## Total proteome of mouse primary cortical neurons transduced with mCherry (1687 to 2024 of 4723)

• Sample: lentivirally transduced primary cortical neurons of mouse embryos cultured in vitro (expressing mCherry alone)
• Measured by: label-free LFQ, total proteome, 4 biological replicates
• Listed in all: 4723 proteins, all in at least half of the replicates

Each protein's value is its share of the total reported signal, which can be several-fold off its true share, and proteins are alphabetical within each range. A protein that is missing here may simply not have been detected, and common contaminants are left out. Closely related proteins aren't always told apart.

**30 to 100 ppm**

• Abi2
• Acp1
• Acsf2
• Acsl1
• Actr1b
• Adgrl1
• Adgrl3
• Adrm1
• Agap1
• Agl
• Agpat3
• Agpat4
• Ak4
• Ak5
• Aldh1b1
• Aldh3a2
• Aldh4a1
• Amer2
• Ankrd17
• Anks1b
• Apba1
• Arhgap32
• Arhgef11
• Arl6ip5
• Armc10
• Asl
• Atcay
• Atox1
• Atp6ap1
• Atp6ap2
• Atp6v1g1
• Brd3
• Bri3bp
• Brsk2
• Bsg
• Btf3l4
• Cab39
• Cacnb1
• Cadm1
• Capza1
• Carhsp1
• Cd81
• Cdc16
• Cdk11b
• Cend1
• Chchd3
• Chordc1
• Clcn6
• Clic4
• Clpp
• Clptm1
• Cnbp
• Cnn3
• Cnp
• Copg2
• Coq9
• Cpd
• Cpne2
• Cps1
• Cpsf1
• Cpsf3
• Cpt1a
• Crat
• Crym
• Csk
• Cstb
• Ctbp2
• Cul4b
• Cyp46a1
• Dap3
• Ddx42
• Ddx50
• Dhcr24
• Dhx29
• Dip2a
• Diras2
• Dis3
• Dnajb1
• Dnajc11
• Dnajc5
• Dnpep
• Dpm1
• Dpp3
• Dpp6
• E9PUS6
• E9Q4S2
• Eci2
• Edc3
• Ehd3
• Eif1/Eif1b
• Elavl2
• Eml1
• Eml4
• Epb41l2
• Eri3
• Erp29
• Etfdh
• Evl
• Fam171a2
• Fam98a
• Far1
• Fkbp3
• Fry
• Fubp3
• Gabarapl2
• Gabbr1
• Gabbr2
• Glod4
• Gm2a
• Gmds
• Gna13
• Gnai3
• Gpt2
• Gpx4
• Grin1
• Grip1
• Grm5
• Grpel1
• Gsk3a
• Hbs1l
• Hdgfl3
• Hectd1
• Herc1
• Hmgb3
• Hspa13
• Htatsf1
• Igsf3
• Igsf8
• Ipo11
• Iqsec2
• Jpt1
• Kdm1a
• Kidins220
• Kpna6
• Lamp1
• Lamtor1
• Lancl1
• Letmd1
• Lingo1
• Llgl1
• Lsm12
• Lss
• Map2k2
• Map4k5
• Mark1
• Mark4
• Mccc1
• Met
• Metap2
• Mff
• Mfn2
• Mink1
• Mon2
• Mrpl14
• Mrpl16
• Mrpl22
• Mrpl28
• Mrpl3
• Mrpl4
• Mrpl45
• Mrpl9
• Mrps31
• Mtarc2
• Mtcl2
• Mthfd1l
• Mtmr9
• Mtrex
• Nae1
• Nagk
• Nampt
• Nat10
• Ncaph
• Ncln
• Ncs1
• Ndufa2
• Ndufs6
• Nefm
• Nfib
• Ngef
• Npc2
• Nrcam
• Nsg2
• Nucb1
• Nudt3
• Nufip2
• Numbl
• Nup160
• Ogfr
• Osbp
• Pak3
• Pccb
• Pcdh1
• Pdcd11
• Pdxp
• Pelo
• Pfas
• Pgm3
• Pgrmc2
• Phf6
• Pi4ka
• Pitpnm2
• Pkp4
• Pld3
• Plrg1
• Plxna2
• Pogz
• Ppa2
• Ppil1
• Ppm1h
• Ppp1r21
• Ppp2r5b
• Ppp6c
• Ppp6r3
• Prex1
• Prkag2
• Prnp
• Prpf38b
• Prr36
• Prune1
• Psmd5
• Pten
• Ptk2
• Ptpa
• Ptpn23
• Ptprz1
• Ptrh2
• Qki
• Rab12
• Rab3c
• Rab3gap2
• Rab5a
• Rab5b
• Rac3
• Rae1
• Rap1gap
• Rapgef2
• Rasa1
• Rasgrf2
• Rbm12
• Rbm15
• Rbm26
• Rbm4b
• Rcn2
• Rgs7
• Rnf14
• Rogdi
• Rps21
• Rps6ka3
• Rptor
• Sacs
• Scaper
• Scarb2
• Sccpdh
• Sec61b
• Sf1
• Sgip1
• Sh3bgrl
• Sh3glb1
• Skic8
• Slc25a20
• Slc6a11
• Slit2
• Smap1
• Smarcb1
• Smc2
• Sms
• Smu1
• Snrpa
• Snrpf
• Snx4
• Spcs2
• Spock3
• Src
• Srgap1
• Sri
• Srpk1
• Srpra
• Srsf11
• Stk25
• Stk39
• Strn
• Strn4
• Stxbp5
• Suclg2
• Sugt1
• Sympk
• Syt11
• Syt5
• Syt7
• Tbc1d10b
• Tbce
• Tcf4
• Tcof1
• Tex10
• Thoc2
• Timm44
• Tiprl
• Tm9sf3
• Tmed9
• Tmem43
• Tmx1
• Tmx2
• Tmx3
• Tmx4
• Tnpo1
• Tnpo3
• Trappc8
• Trim67
• Trrap
• Tsn
• Tusc3
• Txnrd1
• Ube2l3
• Ube3c
• Uchl5
• Uqcrfs1
• Usp15
• Usp24
• Usp4
• Vac14
• Vat1l
• Vbp1
• Vps16
• Vps18
• Vps25
• Vps28
• Vps33a
• Vps36
• Vps45
• Vps50
• Vps53
• Wdfy1
• Wdr18
• Wnk2
• Wnt7b
• Zc3h7b
• Znf22
• Zranb2